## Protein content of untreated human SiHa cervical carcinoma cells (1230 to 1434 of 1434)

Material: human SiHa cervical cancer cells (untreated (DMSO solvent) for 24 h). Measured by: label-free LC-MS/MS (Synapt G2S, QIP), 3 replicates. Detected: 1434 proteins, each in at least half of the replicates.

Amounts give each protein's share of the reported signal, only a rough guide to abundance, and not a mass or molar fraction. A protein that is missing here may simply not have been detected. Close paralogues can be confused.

Nitric oxide synthase-interacting protein (NOSIP): 69 ppm; Septin-6 (SEPTIN6): 69 ppm; Zinc phosphodiesterase ELAC protein 2 (ELAC2): 69 ppm; Ras-related protein Rab-37 (RAB37): 69 ppm; Ras-related protein Rab-3C (RAB3C): 69 ppm; Ras-related protein Rab-3D (RAB3D): 69 ppm; Cyclin-dependent kinase 2 (CDK2): 69 ppm; Inhibitor of nuclear factor kappa-B kinase-interacting protein (IKBIP): 69 ppm; Copine-9 (CPNE9): 68 ppm; Clathrin light chain A (CLTA): 68 ppm; Transformer-2 protein homolog alpha (TRA2A): 68 ppm.
Pre-mRNA-processing factor 40 homolog B (PRPF40B): 68 ppm; NEDD8-activating enzyme E1 regulatory subunit (NAE1): 68 ppm; Copine-3 (CPNE3): 68 ppm; RNA-binding protein RO60 (RO60): 68 ppm; Parathymosin (PTMS): 68 ppm; Large ribosomal subunit protein bL12m (MRPL12): 68 ppm; 2-oxoglutarate dehydrogenase-like, mitochondrial (OGDHL): 67 ppm; Retinoic acid-induced protein 3 (GPRC5A): 67 ppm; Metalloreductase STEAP4 (STEAP4): 67 ppm; SR-related and CTD-associated factor 8 (SCAF8): 67 ppm; Leucine-rich repeat-containing protein 14 (LRRC14): 67 ppm.
Basigin (BSG): 67 ppm; Guanine nucleotide-binding protein G(o) subunit alpha (GNAO1): 66 ppm; Signal peptidase complex subunit 3 (SPCS3): 66 ppm; Methylcrotonoyl-CoA carboxylase subunit alpha, mitochondrial (MCCC1): 65 ppm; BAG family molecular chaperone regulator 2 (BAG2): 65 ppm; 26S proteasome non-ATPase regulatory subunit 8 (PSMD8): 65 ppm; Serine/arginine-rich splicing factor 11 (SRSF11): 65 ppm; Exosome complex component RRP45 (EXOSC9): 65 ppm; Ubiquitin carboxyl-terminal hydrolase isozyme L3 (UCHL3): 64 ppm; Malignant T-cell-amplified sequence 1 (MCTS1): 64 ppm; Phosphoserine aminotransferase (PSAT1): 64 ppm.
Ribosomal RNA small subunit methyltransferase NEP1 (EMG1): 63 ppm; Ubiquitin-conjugating enzyme E2 D3 (UBE2D3): 63 ppm; Adenylosuccinate lyase (ADSL): 63 ppm; Glycylpeptide N-tetradecanoyltransferase 1 (NMT1): 62 ppm; KRR1 small subunit processome component homolog (KRR1): 62 ppm; Copine-8 (CPNE8): 62 ppm; Stomatin-like protein 2, mitochondrial (STOML2): 62 ppm; RNA-binding protein 4 (RBM4): 62 ppm; Protein tyrosine phosphatase domain-containing protein 1 (PTPDC1): 62 ppm; Branched-chain-amino-acid aminotransferase, mitochondrial (BCAT2): 62 ppm; 1,4-alpha-glucan-branching enzyme (GBE1): 61 ppm.
DBIRD complex subunit ZNF326 (ZNF326): 61 ppm; Partner of Y14 and mago (PYM1): 61 ppm; Prefoldin subunit 5 (PFDN5): 61 ppm; Eukaryotic translation initiation factor 3 subunit D (EIF3D): 61 ppm; Nuclear pore complex protein Nup133 (NUP133): 61 ppm; Far upstream element-binding protein 3 (FUBP3): 60 ppm; Transmembrane emp24 domain-containing protein 10 (TMED10): 60 ppm; Phosphomannomutase 2 (PMM2): 60 ppm; Bifunctional coenzyme A synthase (COASY): 60 ppm; Prolyl 4-hydroxylase subunit alpha-1 (P4HA1): 60 ppm; Multifunctional methyltransferase subunit TRM112-like protein (TRMT112): 59 ppm.
U4/U6 small nuclear ribonucleoprotein Prp4 (PRPF4): 59 ppm; Ribose-phosphate pyrophosphokinase 2 (PRPS2): 59 ppm; PEST proteolytic signal-containing nuclear protein (PCNP): 58 ppm; Aflatoxin B1 aldehyde reductase member 4 (AKR7L): 58 ppm; NAD(P)H-hydrate epimerase (NAXE): 58 ppm; Aconitate hydratase, mitochondrial (ACO2): 58 ppm; Profilin-2 (PFN2): 57 ppm; Programmed cell death protein 4 (PDCD4): 57 ppm; Glutaredoxin-1 (GLRX): 57 ppm; Casein kinase II subunit beta (CSNK2B): 56 ppm; Protein PAT1 homolog 1 (PATL1): 56 ppm.
Exosome complex component 10 (EXOSC10): 56 ppm; 28 kDa heat- and acid-stable phosphoprotein (PDAP1): 55 ppm; F-box only protein 22 (FBXO22): 55 ppm; Lysosomal Pro-X carboxypeptidase (PRCP): 54 ppm; SR-related and CTD-associated factor 4 (SCAF4): 54 ppm; Glutathione S-transferase LANCL1 (LANCL1): 53 ppm; Intercellular adhesion molecule 1 (ICAM1): 53 ppm; Cyclin-dependent kinase 4 inhibitor B (CDKN2B): 52 ppm; Peptidyl-prolyl cis-trans isomerase NIMA-interacting 1 (PIN1): 52 ppm; Proteasomal ubiquitin receptor ADRM1 (ADRM1): 52 ppm; Small nuclear ribonucleoprotein F (SNRPF): 52 ppm.
NHP2-like protein 1 (SNU13): 52 ppm; Deoxyribonuclease TATDN1 (TATDN1): 52 ppm; Sorting nexin-4 (SNX4): 51 ppm; Reticulocalbin-1 (RCN1): 51 ppm; Cartilage oligomeric matrix protein (COMP): 51 ppm; Drebrin-like protein (DBNL): 51 ppm; Oxysterol-binding protein-related protein 11 (OSBPL11): 50 ppm; Eukaryotic translation initiation factor 2A (EIF2A): 50 ppm; Methionine--tRNA ligase, cytoplasmic (MARS1): 50 ppm; Small ribosomal subunit protein mS27 (MRPS27): 50 ppm; Cathepsin Z (CTSZ): 50 ppm.
DnaJ homolog subfamily C member 8 (DNAJC8): 50 ppm; BAG family molecular chaperone regulator 3 (BAG3): 50 ppm; mRNA export factor RAE1 (RAE1): 49 ppm; Large ribosomal subunit protein mL49 (MRPL49): 49 ppm; RNA polymerase II-associated factor 1 homolog (PAF1): 48 ppm; Mesencephalic astrocyte-derived neurotrophic factor (MANF): 48 ppm; NADH dehydrogenase [ubiquinone] iron-sulfur protein 3, mitochondrial (NDUFS3): 48 ppm; Vacuolar protein sorting-associated protein 29 (VPS29): 48 ppm; Glycerol-3-phosphate phosphatase (PGP): 47 ppm; Putative ribosomal protein eL43-like (RPL37AP8): 47 ppm; Cytochrome c (CYCS): 47 ppm.
Deoxyribose-phosphate aldolase (DERA): 47 ppm; Calcium-binding protein 39 (CAB39): 47 ppm; NPC intracellular cholesterol transporter 2 (NPC2): 47 ppm; Copine-4 (CPNE4): 47 ppm; Vacuolar protein sorting-associated protein 4B (VPS4B): 47 ppm; Hydroxyacyl-coenzyme A dehydrogenase, mitochondrial (HADH): 47 ppm; Adenosine deaminase (ADA): 46 ppm; Thymosin beta-4 (TMSB4X): 46 ppm; Osteoclast-stimulating factor 1 (OSTF1): 46 ppm; THO complex subunit 3 (THOC3): 46 ppm; Replication protein A 14 kDa subunit (RPA3): 45 ppm.
Ubiquitin-conjugating enzyme E2 A (UBE2A): 45 ppm; Thioredoxin-like protein 1 (TXNL1): 45 ppm; Putative ciliary rootlet coiled-coil protein-like 2 protein (CROCCP3): 45 ppm; Beta-centractin (ACTR1B): 45 ppm; Glutamate--cysteine ligase regulatory subunit (GCLM): 45 ppm; Replication termination factor 2 (RTF2): 45 ppm; Serpin B5 (SERPINB5): 45 ppm; V-type proton ATPase subunit B, kidney isoform (ATP6V1B1): 44 ppm; CD59 glycoprotein (CD59): 44 ppm; Vesicle-trafficking protein SEC22b (SEC22B): 44 ppm; Metallothionein-1E (MT1E): 44 ppm.
MOB kinase activator 1B (MOB1B): 44 ppm; Ubiquitin thioesterase OTUB1 (OTUB1): 44 ppm; cAMP-dependent protein kinase type II-beta regulatory subunit (PRKAR2B): 43 ppm; Oxysterol-binding protein-related protein 10 (OSBPL10): 43 ppm; Copine-5 (CPNE5): 43 ppm; DnaJ homolog subfamily A member 2 (DNAJA2): 43 ppm; Protein LSM12 (LSM12): 43 ppm; Ribosomal protein S6 kinase alpha-1 (RPS6KA1): 42 ppm; MOB kinase activator 1A (MOB1A): 42 ppm; Glutathione reductase, mitochondrial (GSR): 41 ppm; RNA-binding protein NOB1 (NOB1): 41 ppm.
Surfeit locus protein 4 (SURF4): 41 ppm; Ras-related C3 botulinum toxin substrate 1 (RAC1): 41 ppm; Y-box-binding protein 3 (YBX3): 41 ppm; Ubiquitin carboxyl-terminal hydrolase 39 (USP39): 39 ppm; DnaJ homolog subfamily B member 11 (DNAJB11): 39 ppm; Uroporphyrinogen decarboxylase (UROD): 39 ppm; Serpin B9 (SERPINB9): 38 ppm; Golgi reassembly-stacking protein 2 (GORASP2): 38 ppm; AP-3 complex subunit mu-1 (AP3M1): 38 ppm; Adapter molecule crk (CRK): 38 ppm; PRKC apoptosis WT1 regulator protein (PAWR): 38 ppm.
Probable ATP-dependent RNA helicase DDX47 (DDX47): 37 ppm; Serine/arginine-rich splicing factor 10 (SRSF10): 37 ppm; Aldo-keto reductase family 1 member C2 (AKR1C2): 37 ppm; 14 kDa phosphohistidine phosphatase (PHPT1): 37 ppm; High mobility group protein B3 (HMGB3): 36 ppm; Y-box-binding protein 2 (YBX2): 36 ppm; Splicing factor U2AF 26 kDa subunit (U2AF1L4): 36 ppm; Septin-10 (SEPTIN10): 36 ppm; AP-1 complex subunit mu-1 (AP1M1): 36 ppm; UMP-CMP kinase 2, mitochondrial (CMPK2): 35 ppm; GDP-L-fucose synthase (GFUS): 35 ppm.
UDP-glucose 4-epimerase (GALE): 35 ppm; Importin subunit alpha-4 (KPNA3): 35 ppm; S-adenosylmethionine synthase isoform type-1 (MAT1A): 35 ppm; WD repeat-containing protein 5 (WDR5): 35 ppm; BPTF-associated chromatin complex component 1 (BACC1): 34 ppm; Endophilin-A2 (SH3GL1): 34 ppm; Pulmonary surfactant-associated protein A1 (SFTPA1): 34 ppm; Pulmonary surfactant-associated protein A2 (SFTPA2): 34 ppm; Glucosamine 6-phosphate N-acetyltransferase (GNPNAT1): 33 ppm; Bis(5'-nucleosyl)-tetraphosphatase [asymmetrical] (NUDT2): 33 ppm; Nuclear factor 1 A-type (NFIA): 33 ppm.
Uncharacterized protein C11orf98 (C11orf98): 32 ppm; cAMP-regulated phosphoprotein 19 (ARPP19): 32 ppm; Alpha-endosulfine (ENSA): 31 ppm; Neudesin (NENF): 31 ppm; ADP-ribosylation factor-like protein 1 (ARL1): 30 ppm; Ubiquitin-like-conjugating enzyme ATG3 (ATG3): 30 ppm; Fructose-2,6-bisphosphatase TIGAR (TIGAR): 30 ppm; Nuclear factor 1 B-type (NFIB): 29 ppm; S-methyl-5'-thioadenosine phosphorylase (MTAP): 29 ppm; Protein canopy homolog 2 (CNPY2): 29 ppm; Dihydropyrimidinase-related protein 1 (CRMP1): 28 ppm.
Ras-related protein Rab-6B (RAB6B): 28 ppm; Ras-related C3 botulinum toxin substrate 2 (RAC2): 28 ppm; Protein arginine N-methyltransferase 3 (PRMT3): 27 ppm; V-type proton ATPase subunit E 1 (ATP6V1E1): 27 ppm; GTP-binding protein Rheb (RHEB): 27 ppm; COP9 signalosome complex subunit 6 (COPS6): 27 ppm; Selenide, water dikinase 1 (SEPHS1): 26 ppm; Ubiquitin-conjugating enzyme E2 S (UBE2S): 26 ppm; Cyclin-dependent kinase 4 (CDK4): 25 ppm; RNA-binding protein 4B (RBM4B): 25 ppm; Ubiquitin-like protein ISG15 (ISG15): 24 ppm.
STING ER exit protein (STEEP1): 24 ppm; Ubiquitin-fold modifier 1 (UFM1): 23 ppm; Serpin B8 (SERPINB8): 23 ppm; Leucine-rich repeat-containing protein 59 (LRRC59): 23 ppm; EF-hand calcium-binding domain-containing protein 4A (CRACR2B): 23 ppm; Adenylate kinase 4, mitochondrial (AK4): 22 ppm; NudC domain-containing protein 2 (NUDCD2): 21 ppm; Glucose-induced degradation protein 8 homolog (GID8): 21 ppm; THO complex subunit 6 (THOC6): 20 ppm; Sorbitol dehydrogenase (SORD): 20 ppm; Casein kinase I isoform alpha-like (CSNK1A1L): 20 ppm.
Casein kinase I isoform alpha (CSNK1A1): 20 ppm; Four and a half LIM domains protein 2 (FHL2): 19 ppm; Ragulator complex protein LAMTOR1 (LAMTOR1): 19 ppm; Pyrroline-5-carboxylate reductase 3 (PYCR3): 19 ppm; CYFIP-related Rac1 interactor A (CYRIA): 18 ppm; 3-ketoacyl-CoA thiolase, peroxisomal (ACAA1): 16 ppm; Serine/threonine-protein phosphatase 2A 56 kDa regulatory subunit gamma isoform (PPP2R5C): 13 ppm.